# ADAMTS13, ADAM metallopeptidase with thrombospondin type 1 motif 13 in Sus scrofa [I3LKV5]

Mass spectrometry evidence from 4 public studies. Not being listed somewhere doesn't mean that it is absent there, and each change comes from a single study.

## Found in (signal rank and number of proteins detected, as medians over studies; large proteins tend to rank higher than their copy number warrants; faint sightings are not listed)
• blood plasma | rank 320 of 1000 (1 study)
• granulosa cells | rank 1100 of 3100 (1 study)
• anterior pituitary cells | rank 4200 of 6400 (1 study)

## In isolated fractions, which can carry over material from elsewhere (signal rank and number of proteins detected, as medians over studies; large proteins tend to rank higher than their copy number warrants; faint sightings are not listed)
• blood plasma, depleted of abundant proteins | rank 200 of 1100 (1 study)

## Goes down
• abdominal sepsis with early APRV vs sham laparotomy, in blood plasma of female Yorkshire pigs depleted of abundant proteins, 36 h into the experiment: 1.6× (n=4)